nadA – Quinolinate synthase in Pseudomonas aeruginosa

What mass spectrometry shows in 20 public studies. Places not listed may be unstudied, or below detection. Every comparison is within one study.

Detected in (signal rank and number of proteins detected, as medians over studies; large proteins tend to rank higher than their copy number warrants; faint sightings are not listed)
- cultured cells (Pseudomonas aeruginosa with Pseudomonas phage phiKZ): no. 700 of 3000 (2 studies, 570 to 830)
- cultured cells: no. 940 of 2800 (17 studies, middle half 760 to 1300)
- pellicle biofilm: no. 790 of 1800 (1 study)
- cultured cells (Pseudomonas aeruginosa with Pseudomonas phage WCHPA-P1): no. 1100 of 3400 (1 study)
- intracellular in epithelial cells (Pseudomonas aeruginosa with Homo sapiens): no. 1400 of 4200 (1 study)

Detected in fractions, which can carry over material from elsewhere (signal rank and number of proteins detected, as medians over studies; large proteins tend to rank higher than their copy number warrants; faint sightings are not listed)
- cultured cells, soluble fraction: no. 430 of 2200 (1 study)

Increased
- Pseudomonas aeruginosa cultured in LB medium to early stationary phase; oxaborole-resistant mutant 7 vs wild type: 1.5× (n=4)
- Pseudomonas aeruginosa cultured in LB medium to early stationary phase; oxaborole-resistant mutant 10 vs wild type: 1.8× (n=4)
- Pseudomonas aeruginosa cultured in LB medium to early stationary phase; oxaborole-resistant mutant 11 vs wild type: 1.9× (n=4)
- Pseudomonas aeruginosa UCBPP-PA14 cells in MOPS minimal medium; nutrient-replete growth vs 48 h nitrogen starvation: 3.2× (n=4)